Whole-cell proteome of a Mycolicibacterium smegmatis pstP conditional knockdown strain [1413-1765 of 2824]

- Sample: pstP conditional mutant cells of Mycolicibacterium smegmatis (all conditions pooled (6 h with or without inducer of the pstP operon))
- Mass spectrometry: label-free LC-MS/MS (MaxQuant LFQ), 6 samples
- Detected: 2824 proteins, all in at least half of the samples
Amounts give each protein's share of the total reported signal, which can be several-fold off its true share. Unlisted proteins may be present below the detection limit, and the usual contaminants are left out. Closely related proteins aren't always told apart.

Integral membrane protein (MSMEG_4208): 55 ppm; Transmembrane protein (MSMEG_0917): 55 ppm; Lactoylglutathione lyase (MSMEG_6743): 55 ppm; Ribonuclease HII (rnhB): 55 ppm; Membrane protein OxaA (oxaA): 55 ppm; Propane 2-monooxygenase operon transcriptional activator MimR (mimR): 55 ppm; Exopolyphosphatase (MSMEG_5413): 55 ppm; Protein translocase subunit SecD (secD): 54 ppm; Acetyl-CoA acetyltransferase (ltp3): 54 ppm; 2-hydroxy-6-ketonona-2,4-dienedioic acid hydrolase (MSMEG_6037): 54 ppm; Pyrimidine-nucleoside phosphorylase (deoA): 54 ppm; Short-chain dehydrogenase/reductase SDR (MSMEG_0779): 54 ppm; ATP dependent DNA ligase (MSMEG_2105): 54 ppm; Glyoxalase family protein (MSMEG_0884): 54 ppm.
Xanthine dehydrogenase (MSMEG_0743): 54 ppm; Diaminopimelate epimerase (dapF): 54 ppm; Acetyl-CoA acetyltransferase (MSMEG_3608): 53 ppm; Acyltransferase (MSMEG_0947): 53 ppm; O-methyltransferase-like protein (MSMEG_6473): 53 ppm; Cyanate hydratase (cynS): 53 ppm; Iron-containing redox enzyme family protein (MSMEG_1773): 53 ppm; Acyl CoA dehydrogenase (fadE7): 53 ppm; Aminoglycoside phosphotransferase (MSMEG_1938): 53 ppm; Mycofactocin maturase MftC (mftC): 53 ppm; OsmC-like protein (MSMEG_0552): 53 ppm; NAD kinase (ppnK): 53 ppm; Pyruvate dehydrogenase E1 component (MSMEG_2471): 53 ppm; Nicotinate-nucleotide pyrophosphorylase (nadC): 53 ppm.
Two-component system response regulator (MSMEG_0983): 52 ppm; Methionine import ATP-binding protein MetN (metN): 52 ppm; Preprotein translocase, YajC subunit (yajC): 52 ppm; Amidohydrolase 2 (MSMEG_0362): 52 ppm; dTDP-RhA:a-D-GlcNAc-diphosphoryl polyprenol, a-3-L-rhamnosyl transferase (MSMEG_1826): 52 ppm; GntR family transcriptional regulator (MSMEG_5201): 52 ppm; Flavin-containing monooxygenase FMO (MSMEG_1682): 52 ppm; Deoxyribose-phosphate aldolase (deoC): 52 ppm; Acyltransferase family protein (MSMEG_6408): 52 ppm; DNA-binding response regulator, LuxR family protein (MSMEG_3240): 52 ppm; Secreted protein (MSMEG_2112): 52 ppm; NADH pyrophosphatase (nudC): 52 ppm; Trypsin (MSMEG_6289): 52 ppm; AAA ATPase, central region (MSMEG_3021): 52 ppm.
Molybdate ABC transporter, periplasmic molybdate-binding protein (modA): 52 ppm; ATP-dependent DNA helicase (MSMEG_5935): 52 ppm; Acetolactate synthase large subunit (ilvX): 52 ppm; Glycosyl transferase (gtf1): 52 ppm; Intracellular chorismate mutase (MSMEG_5536): 52 ppm; Transmembrane protein (MSMEG_6288): 52 ppm; PAP2 superfamily protein (MSMEG_0633): 51 ppm; LAO/AO transport system ATPase (MSMEG_3160): 51 ppm; GTP cyclohydrolase II (MSMEG_1038): 51 ppm; Short chain dehydrogenase (MSMEG_6916): 51 ppm; PTS system, glucose-specific IIBC component (MSMEG_2116): 51 ppm; Methyltransferase type 11 (MSMEG_1650): 51 ppm; LUD domain-containing protein (MSMEG_0593): 51 ppm; SGNH hydrolase-type esterase domain-containing protein (MSMEG_3489): 51 ppm.
Transcriptional regulator, GntR family protein (MSMEG_0268): 51 ppm; Probable exported protein (MSMEG_5785): 51 ppm; CASTOR ACT domain-containing protein (MSMEG_2897): 50 ppm; DNA helicase (MSMEG_1952): 50 ppm; 2-C-methyl-D-erythritol 2,4-cyclodiphosphate synthase (ispF): 50 ppm; Circularly permuted ATPgrasp domain-containing protein (MSMEG_4570): 50 ppm; Amidohydrolase 3 (MSMEG_1102): 50 ppm; ESX-1 secretion-associated protein EspA/EspE-like domain-containing protein (MSMEG_0078): 50 ppm; Glycerophosphoryl diester phosphodiesterase (glpQ1): 50 ppm; 3-hydroxy-3-methylglutaryl-CoA lyase (MSMEG_2072): 50 ppm; DUF7159 domain-containing protein (MSMEG_0679): 50 ppm; 6-phospho-beta-glucosidase (MSMEG_0502): 50 ppm; GntR-family protein transcriptional regulator (MSMEG_5375): 50 ppm; Suppressor of fused-like domain-containing protein (MSMEG_5057): 50 ppm.
6,7-dimethyl-8-ribityllumazine synthase (ribH): 50 ppm; CobQ/CobB/MinD/ParA nucleotide binding domain-containing protein (MSMEG_0053): 49 ppm; Beta-Ig-H3/fasciclin (MSMEG_5196): 49 ppm; DNA primase (dnaG): 49 ppm; Pyridoxamine 5-phosphate oxidase-related, FMN-binding protein (MSMEG_0882): 49 ppm; DNA polymerase III, delta subunit (MSMEG_4572): 49 ppm; Cell division protein SepF (sepF): 49 ppm; CBS domain protein (MSMEG_4495): 49 ppm; Helix-turn-helix motif (MSMEG_5136): 49 ppm; 2Fe-2S iron-sulfur cluster binding domain protein (MSMEG_1885): 49 ppm; Acyl-CoA thioesterase II (tesB): 49 ppm; DHH family protein (MSMEG_2630): 49 ppm; Carboxylesterase Culp6 homolog (MSMEG_6394): 49 ppm; Holliday junction branch migration complex subunit RuvB (ruvB): 49 ppm.
Putative secreted alanine rich protein (MSMEG_2761): 49 ppm; Purine catabolism PurC-like protein (MSMEG_2447): 48 ppm; Methyltransferase type 12 domain-containing protein (MSMEG_4128): 48 ppm; DNA polymerase III subunit delta (holB): 48 ppm; DUF4007 domain-containing protein (MSMEG_1243): 48 ppm; DUF2771 domain-containing protein (MSMEG_5694): 48 ppm; ThiF family protein (MSMEG_2198): 48 ppm; Metallo-beta-lactamase family protein (MSMEG_5638): 48 ppm; FAD-dependent oxidoreductase 2 FAD binding domain-containing protein (MSMEG_2197): 48 ppm; Non-ribosomal peptide synthase (MSMEG_6137): 48 ppm; Nitroreductase family protein (MSMEG_6258): 48 ppm; L-asparaginase (ansA): 48 ppm; ATPase (MSMEG_5044): 48 ppm; Dehydrogenase/reductase SDR family protein member 10 (MSMEG_4382): 48 ppm.
ThiS family protein (MSMEG_4906): 48 ppm; Xylose isomerase (xylA): 48 ppm; Agmatinase (speB): 48 ppm; DUF8129 domain-containing protein (MSMEG_5342): 48 ppm; Polyketide cyclase / dehydrase and lipid transport (MSMEG_4252): 47 ppm; Gamma-glutamyl-hercynylcysteine sulfoxide hydrolase (egtC): 47 ppm; HpcH/HpaI aldolase/citrate lyase family protein (MSMEG_4713): 47 ppm; Uncharacterized protein (MSMEG_0052): 47 ppm; Universal stress protein family protein (MSMEG_1624): 47 ppm; Universal stress protein family protein (MSMEG_3945): 47 ppm; Virginiamycin B lyase (vgb): 47 ppm; 1,3-propanediol dehydrogenase (MSMEG_6239): 47 ppm; Phosphoenolpyruvate guanylyltransferase (fbiD): 47 ppm; Serine/threonine-protein kinase PknG (pknG): 47 ppm.
Septum formation initiator subfamily protein, putative (MSMEG_5414): 47 ppm; Putative HpcE protein (MSMEG_2007): 47 ppm; LppP protein (MSMEG_4475): 47 ppm; Glutamyl-tRNA reductase (hemA): 47 ppm; O-antigen export system, ATP-binding protein (rfbE): 46 ppm; Toxin (MSMEG_5634): 46 ppm; tRNA adenosine deaminase (MSMEG_6328): 46 ppm; Oxidoreductase, zinc-binding dehydrogenase family protein (MSMEG_3094): 46 ppm; Possible transcriptional regulatory protein (MSMEG_4338): 46 ppm; Glutamine amidotransferase (MSMEG_4214): 46 ppm; Secreted solute-binding protein,aminodeoxychorismate lyase-like protein (MSMEG_3027): 46 ppm; Transcriptional regulator (MSMEG_6265): 46 ppm; Putative alanine rich dehydrogenase (MSMEG_2377): 46 ppm; Adenine phosphoribosyltransferase (apt): 46 ppm.
ATPase associated with various cellular activities (MSMEG_4583): 46 ppm; Acetyl-/propionyl-coenzyme A carboxylase alpha chain (MSMEG_4716): 46 ppm; ABC transporter ATP-binding protein (MSMEG_3119): 45 ppm; Pyrrolo-quinoline quinone repeat domain-containing protein (MSMEG_1643): 45 ppm; Glycerol dehydratase large subunit (MSMEG_6321): 45 ppm; DUF8174 domain-containing protein (MSMEG_4271): 45 ppm; MOSC domain protein (MSMEG_3411): 45 ppm; Extracellular solute-binding protein (MSMEG_3111): 45 ppm; Conserved threonine rich protein (MSMEG_1393): 45 ppm; Short chain dehydrogenase (MSMEG_1114): 45 ppm; ABC amino acid transporter, ATPase component (ehuA): 45 ppm; R2-like ligand binding oxidase (nrdB): 45 ppm; TetR family protein regulatory protein (MSMEG_1305): 45 ppm; Transcriptional regulator MraZ (mraZ): 45 ppm.
Succinate dehydrogenase, cytochrome b556 subunit (sdhC): 45 ppm; Amidase, hydantoinase/carbamoylase (MSMEG_0819): 44 ppm; Beta-lactamase (est): 44 ppm; Estradiol 17-beta-dehydrogenase 8 (MSMEG_3112): 44 ppm; Pyridoxal phosphate homeostasis protein (MSMEG_2032): 44 ppm; TetR-family protein transcriptional regulator (MSMEG_3659): 44 ppm, found in 3 of 6; DNA integrity scanning protein DisA (disA): 44 ppm; Oxidoreductase (MSMEG_6747): 44 ppm; HD domain protein (MSMEG_0890): 44 ppm; Thymidylate synthase (thyA): 44 ppm; Enoyl-CoA hydratase PaaB (echA10): 44 ppm; Acetyltransferase, GNAT family protein (MSMEG_2789): 44 ppm; Thioesterase-like superfamily protein (MSMEG_3261): 44 ppm; Aminoglycoside 2'-N-acetyltransferase (aac): 44 ppm.
Glutamate racemase (murI): 44 ppm; ABC transporter, ATP-binding protein GluA (MSMEG_6911): 44 ppm; LppK protein (MSMEG_3904): 44 ppm; Queuine tRNA-ribosyltransferase (tgt): 44 ppm; Peptide deformylase (def): 44 ppm; Chelatase (MSMEG_2615): 44 ppm; Carboxypeptidase DacB (dacB): 44 ppm; GAF domain-containing protein (MSMEG_0672): 43 ppm; ATPases involved in chromosome partitioning (MSMEG_0975): 43 ppm; S-adenosyl-L-methionine-dependent methyltransferase (MSMEG_0607): 43 ppm; Dehydrogenase/reductase SDR family protein member 1 (MSMEG_2923): 43 ppm; Pseudouridine synthase (MSMEG_3175): 43 ppm; Coenzyme A transferase, subunit B (MSMEG_6003): 43 ppm; Sensor-type histidine kinase PrrB (MSMEG_2793): 43 ppm.
Sulfatase (MSMEG_1286): 43 ppm; Uncharacterized protein (MSMEG_5726): 43 ppm; tRNA-2-methylthio-N(6)-dimethylallyladenosine synthase (miaB): 43 ppm; Pyruvate ferredoxin/flavodoxin oxidoreductase (MSMEG_5100): 43 ppm; SnoaL-like domain-containing protein (MSMEG_2434): 43 ppm; Luciferase-like domain-containing protein (MSMEG_4967): 43 ppm; 2-dehydropantoate 2-reductase (MSMEG_2919): 43 ppm; Methyltransferase type 11 (MSMEG_5176): 42 ppm; Oxidoreductase, short chain dehydrogenase/reductase family protein (MSMEG_4125): 42 ppm; Conserved domain protein (MSMEG_3141): 42 ppm; Acyl-CoA synthase (MSMEG_1098): 42 ppm; DUF1542 domain-containing protein (MSMEG_4681): 42 ppm; 6-aminohexanoate-cyclic-dimer hydrolase (MSMEG_6673): 42 ppm; Acetyltransferase (MSMEG_0187): 42 ppm.
DUF2505 domain-containing protein (MSMEG_0927): 42 ppm; Luciferase-like domain-containing protein (MSMEG_2249): 42 ppm; Cupin 2, conserved barrel (MSMEG_2571): 42 ppm; Putative conserved membrane protein (MSMEG_0007): 42 ppm; Cysteine desulfurase IscS (iscS): 42 ppm; L-xylulose reductase (MSMEG_3262): 42 ppm; Polyketide cyclase / dehydrase and lipid transport (MSMEG_3418): 42 ppm; Lipoprotein lppL (lppL): 42 ppm; Uncharacterized protein (MSMEG_0976): 42 ppm; FMN-dependent NADH-azoreductase (azoR): 42 ppm; Cyclohexanecarboxylate-CoA ligase (MSMEG_4112): 42 ppm; NUDIX hydrolase (MSMEG_1268): 42 ppm; UPF0353 protein MSMEG_3149 (MSMEG_3149): 42 ppm; Uncharacterized protein (MSMEG_5722): 41 ppm.
Inositol monophosphatase family protein (cysQ): 41 ppm; 3-hydroxybutyryl-CoA dehydrogenase (MSMEG_4115): 41 ppm; HTH-type transcriptional regulator MSMEG_6044/MSMEI_5883 (MSMEG_6044): 41 ppm; Dehydrogenase (MSMEG_6557): 41 ppm; Peptidase (MSMEG_0967): 41 ppm; Methyltransferase small (MSMEG_1892): 41 ppm; Activator of Hsp90 ATPase homologue 1/2-like C-terminal domain-containing protein (MSMEG_4176): 41 ppm; Endoribonuclease YbeY (ybeY): 41 ppm; Secreted protein (MSMEG_6482): 41 ppm; Putative oxidoreductase YdbC (MSMEG_6730): 41 ppm; Coenzyme A transferase, subunit A (MSMEG_6002): 40 ppm; 4-aminobutyrate aminotransferase (MSMEG_2487): 40 ppm; Alcohol dehydrogenase (MSMEG_5287): 40 ppm; Thioesterase family protein (MSMEG_0760): 40 ppm.
LuxR family transcriptional regulator (MSMEG_0691): 40 ppm; ErfK/YbiS/YcfS/YnhG family protein (MSMEG_0929): 40 ppm; Arsenate reductase (arsC): 40 ppm; ATP synthase subunit b (atpF): 40 ppm; Endoribonuclease L-PSP (MSMEG_6875): 40 ppm; TetR family transcriptional regulator (MSMEG_0916): 40 ppm; Transcriptional regulator-like protein (MSMEG_3888): 40 ppm; ABC transporter, ATP-binding protein (MSMEG_4557): 40 ppm; Universal stress protein family protein (MSMEG_5245): 39 ppm; Enoyl-CoA hydratase (echA3): 39 ppm; Aldehyde dehydrogenase (MSMEG_2597): 39 ppm; Smu12A (MSMEG_5010): 39 ppm; Mmp14a protein (mmpl4a): 39 ppm; Transcriptional regulator, PadR family protein (MSMEG_6227): 39 ppm.
Antibiotic transporter (MSMEG_0763): 39 ppm; Enoyl-CoA hydratase (MSMEG_1594): 39 ppm; Response regulator receiver protein (MSMEG_2064): 39 ppm; LuxR family two-component response regulator (devR): 39 ppm; Peroxidoxin BcpB (bcpB): 39 ppm, found in 5 of 6; GDP-mannose-dependent alpha-(1-6)-phosphatidylinositol monomannoside mannosyltransferase (pimB): 39 ppm; Acyl-CoA synthase (fadD4): 39 ppm; Cys-tRNA(Pro)/Cys-tRNA(Cys) deacylase (ybaK): 39 ppm; Oxidoreductase (MSMEG_1566): 39 ppm; 2-dehydropantoate 2-reductase (panE): 39 ppm; Uncharacterized protein (MSMEG_6158): 38 ppm; Uncharacterized protein (MSMEG_3952): 38 ppm; 2-amino-4-hydroxy-6-hydroxymethyldihydropteridine pyrophosphokinase (folK): 38 ppm; LytR/CpsA/Psr family protein (MSMEG_5775): 38 ppm.
TrkA domain protein (MSMEG_3665): 38 ppm; Thioesterase family protein (MSMEG_2929): 38 ppm; ABC-type sugar transport system ATPase component (MSMEG_6019): 38 ppm; ABC transporter ATP-binding protein (modC): 38 ppm; Transcriptional repressor, TetR family protein, putative (MSMEG_4142): 38 ppm; CAIB/BAIF family protein (MSMEG_2073): 38 ppm; Pyridoxal phosphate homeostasis protein (MSMEG_4220): 38 ppm; Amidohydrolase (amiB1): 38 ppm; 4-diphosphocytidyl-2-C-methyl-D-erythritol kinase (ispE): 38 ppm; Transcriptional regulator, GntR family (MSMEG_6639): 38 ppm; GTP 3',8-cyclase (moaA): 38 ppm; L-threonylcarbamoyladenylate synthase (MSMEG_4948): 37 ppm; Oxidoreductase (MSMEG_4685): 37 ppm; GAF family protein (MSMEG_5241): 37 ppm.
Arylsulfatase (MSMEG_1451): 37 ppm; Signal transduction histidine-protein kinase/phosphatase MprB (mprB): 37 ppm; Monooxygenase (MSMEG_1980): 37 ppm; Antar domain protein (MSMEG_5554): 37 ppm; Glyoxalase/bleomycin resistance protein/dioxygenase (MSMEG_0212): 37 ppm; Septum formation-related domain-containing protein (MSMEG_6414): 37 ppm; DNA-directed RNA polymerase subunit omega (rpoZ): 37 ppm; Acetyl-CoA acetyltransferase (MSMEG_4833): 37 ppm; Acyl-CoA dehydrogenase (MSMEG_3259): 37 ppm; Transcriptional regulator (Bacterial regulatory proteins, IclR family) (MSMEG_2386): 37 ppm; 8-oxo-(d)GTP phosphatase (mutT1): 37 ppm; Haloalkane dehalogenase (dhmA1): 37 ppm; Hydrolase, carbon-nitrogen family protein (MSMEG_6733): 37 ppm; Iron-sulfur cluster binding protein (MSMEG_0594): 37 ppm.
Short chain dehydrogenase (MSMEG_3426): 37 ppm; Lipoyl synthase (lipA): 36 ppm; Methyltransferase (MSMEG_0098): 36 ppm; Hercynine oxygenase (egtB): 36 ppm; Non-canonical purine NTP pyrophosphatase (rdgB): 36 ppm; Dienelactone hydrolase (MSMEG_5236): 36 ppm; Low molecular weight antigen CFP2 (Low molecular weight protein antigen 2) (CFP-2) (MSMEG_3903): 36 ppm; Enoyl-CoA hydratase/isomerase family protein (MSMEG_1739): 36 ppm; Secreted protein (MSMEG_0221): 36 ppm; UPF0301 protein MSMEG_6921/MSMEI_6732 (MSMEG_6921): 36 ppm; 4Fe-4S ferredoxin, iron-sulfur binding protein (fdxC): 36 ppm; Mycosin-1 (mycP1): 36 ppm; AP endonuclease, family protein 2 (MSMEG_6790): 36 ppm; NADP-dependent fatty aldehyde dehydrogenase (MSMEG_6134): 36 ppm.
Phosphoadenosine phosphosulfate reductase (MSMEG_1245): 36 ppm; Bacterial extracellular solute-binding protein, family protein 5 (MSMEG_2963): 36 ppm; Ethanolamine ammonia-lyase light chain (eutC): 36 ppm; Acyl-CoA dehydrogenase (fadE9): 36 ppm; Cytochrome c-type biogenesis protein CcsB (ccsB): 36 ppm, found in 5 of 6; Phosphohistidine phosphatase (MSMEG_5006): 36 ppm; Phosphotriesterase php (Parathion hydrolase) (MSMEG_0320): 36 ppm; dTDP-4-dehydrorhamnose 3,5-epimerase (rmlC): 35 ppm; Acyl-CoA dehydrogenase fadE12 (fadE12): 35 ppm; SN-glycerol-3-phosphate ABC transporter, ATP-binding protein (MSMEG_3270): 35 ppm; General stress protein 17M-like domain-containing protein (MSMEG_5062): 35 ppm; DUF3109 family protein (MSMEG_0938): 35 ppm; Cutinase Cut1 (cut1): 35 ppm; Flavin-nucleotide-binding protein (MSMEG_4975): 35 ppm.
Alpha/beta hydrolase fold family protein (MSMEG_2409): 35 ppm; Mycothiol-dependent maleylpyruvate isomerase metal-binding domain-containing protein (MSMEG_5677): 35 ppm; Mycothiol-dependent maleylpyruvate isomerase metal-binding domain-containing protein (MSMEG_5349): 35 ppm; Transcriptional regulator, GntR family (MSMEG_3980): 35 ppm; ESX-1 secretion-associated protein EspE (espE): 35 ppm; MarR-transcriptional regulator (MSMEG_1492): 35 ppm; Metallo-beta-lactamase family protein (MSMEG_6190): 35 ppm; O-succinylbenzoic acid--CoA ligase (menE): 35 ppm; Homoserine O-acetyltransferase (metXA): 35 ppm; Transmembrane protein (MSMEG_0940): 35 ppm; Secreted protein (MSMEG_5015): 35 ppm; Amino acid adenylation (MSMEG_0019): 35 ppm, found in 4 of 6; N-acetyltransferase domain-containing protein (MSMEG_4238): 35 ppm; NAD-dependent alcohol dehydrogenase (MSMEG_3915): 34 ppm.
Integral membrane protein (MSMEG_3045): 34 ppm; Putative S-adenosyl-L-methionine-dependent methyltransferase MSMEG_0614/MSMEI_0598 (MSMEG_0614): 34 ppm; HAD-superfamily protein subfamily protein IB hydrolase, TIGR01490 (MSMEG_0949): 34 ppm; Cyclase (MSMEG_3991): 34 ppm; Flavin-containing monooxygenase FMO (MSMEG_5022): 34 ppm; GntR-family protein transcriptional regulator (MSMEG_1043): 34 ppm; Medium/long-chain-fatty-acid--CoA/3-oxocholest-4-en-26-oate--CoA ligase (fadD19): 34 ppm; Glycosyl transferase, group 2 family protein (MSMEG_1097): 34 ppm; Hydrogenase-2, small subunit (hybA): 34 ppm; DUF1707 domain-containing protein (MSMEG_2585): 34 ppm; Mycothiol-dependent maleylpyruvate isomerase metal-binding domain-containing protein (MSMEG_6779): 34 ppm; Low molecular weight protein-tyrosine-phosphatase (ptpA): 34 ppm; MmpL4 protein (mmpL5): 34 ppm; Large ribosomal subunit protein bL31 (rpmE): 34 ppm.
Phosphodiesterase (MSMEG_6210): 33 ppm; Short-chain dehydrogenase/reductase (MSMEG_3451): 33 ppm; Guanylate kinase (gmk): 33 ppm; Putative ESX-1 scaffolding and assembly protein SaeC (saeC): 33 ppm; p450 heme-thiolate protein (MSMEG_0681): 33 ppm; Hydrolase, alpha/beta hydrolase fold family protein (MSMEG_6085): 33 ppm; Transcriptional regulator, MarR family protein (MSMEG_3284): 33 ppm; Rrf2 family protein (Putative transcriptional regulator) (MSMEG_4974): 33 ppm; NAD-dependent epimerase/dehydratase (galE3): 33 ppm; Glyoxalase family protein (MSMEG_0608): 33 ppm; Putative glutamate--cysteine ligase 2-1 (MSMEG_0836): 33 ppm; Peptidase M48, Ste24p (MSMEG_3476): 33 ppm; Pyruvate dehydrogenase (MSMEG_3964): 33 ppm; Peptidase, M16 family protein (MSMEG_2657): 33 ppm.
Transcriptional regulator, TetR family (MSMEG_6628): 33 ppm; Fumarate reductase-related protein (MSMEG_0595): 33 ppm; Glucose-1-phosphate thymidylyltransferase (rmlA): 33 ppm; ESAT-6-like protein EsxB (esxB): 33 ppm; 4-hydroxy-3-methylbut-2-enyl diphosphate reductase (ispH): 32 ppm; Peptidase M50 (MSMEG_0758): 32 ppm; Alkanesulfonate monooxygenase family protein (MSMEG_2651): 32 ppm; Wyosine base formation (MSMEG_6923): 32 ppm; DUF403 domain-containing protein (MSMEG_4569): 32 ppm; Uncharacterized protein (MSMEG_0632): 32 ppm; Ferritin BfrB (bfrB): 32 ppm; Segregation and condensation protein B (MSMEG_3741): 32 ppm; Mycolic acid-containing lipids exporter MmpL11 (mmpL11): 32 ppm; UvrABC system protein C (uvrC): 32 ppm.
Signal peptidase I (lepB): 32 ppm; Cytochrome P450 FAS1 (MSMEG_0762): 32 ppm; Short chain dehydrogenase (MSMEG_5999): 32 ppm.